== CD630_25570 H+-ATPase subunit H, Clostridioides difficile ==

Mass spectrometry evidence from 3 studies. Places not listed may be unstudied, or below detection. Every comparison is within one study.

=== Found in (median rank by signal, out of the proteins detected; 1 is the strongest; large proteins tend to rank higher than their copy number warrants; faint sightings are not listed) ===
• cultured cells | rank 500 of 1700 (2 studies, 350 to 650)
• cultured cells (Clostridioides difficile with Agathobacter rectalis) | rank 510 of 1700 (1 study)

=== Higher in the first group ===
• spores vs vegetative cells, in spores of Clostridioides difficile 630 vs vegetative cells of Clostridioides difficile 630 grown in culture: 1.7x (n=3)